ttb-1, Transcription initiation factor IIB in Caenorhabditis elegans

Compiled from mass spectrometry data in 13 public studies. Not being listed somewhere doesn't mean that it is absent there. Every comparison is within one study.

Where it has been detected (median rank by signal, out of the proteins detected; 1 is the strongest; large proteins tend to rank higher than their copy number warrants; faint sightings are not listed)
- young adult | no. 2200 of 5400 (1 study)
- dauer larva | no. 2000 of 3100 (1 study)
- gonad | no. 1900 of 2700 (1 study)
- L4 larva | no. 2900 of 6000 (1 study)
- whole animal | no. 2900 of 5500 (2 studies, 2300 to 3500)
- whole body | no. 3200 of 5300 (4 studies, 2600 to 3500)
- whole organism | no. 3200 of 5100 (3 studies, 2900 to 3400)

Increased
- day 6 vs day 0, wild type [insoluble protein aggregates from Caenorhabditis elegans]: 1.8-fold (n=3)

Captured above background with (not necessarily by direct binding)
- UFD-3 TurboID pull-down vs no TurboID control [streptavidin pull-downs from Caenorhabditis elegans worms]: 6.4-fold (n=3)